**Oryza sativa Probable protein phosphatase 2C 45 (Os04g0659500)**

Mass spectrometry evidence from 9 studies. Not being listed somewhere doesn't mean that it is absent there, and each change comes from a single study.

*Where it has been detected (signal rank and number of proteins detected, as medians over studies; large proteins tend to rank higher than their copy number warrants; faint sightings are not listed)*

leaf (Oryza sativa with Magnaporthe oryzae)	#810 of 2300 (1 study)
cultured cells	#920 of 1900 (1 study)
shoot	#1700 of 4300 (1 study)
shoot (Oryza sativa with Rhizoctonia solani)	#1700 of 4300 (1 study)
leaf	#2400 of 6800 (6 studies, 790 to 7100)
seedling	#2600 of 4200 (1 study)
seed	#3200 of 6000 (1 study)

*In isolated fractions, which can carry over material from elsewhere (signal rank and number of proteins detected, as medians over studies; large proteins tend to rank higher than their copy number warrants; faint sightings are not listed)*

shoot, extracellular vesicles (Oryza sativa with Rhizoctonia solani)	#780 of 3300 (1 study)
shoot, extracellular vesicles	#880 of 3900 (1 study)

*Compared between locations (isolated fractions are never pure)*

seed vs leaf, in Oryza sativa: 2-fold lower (n=3)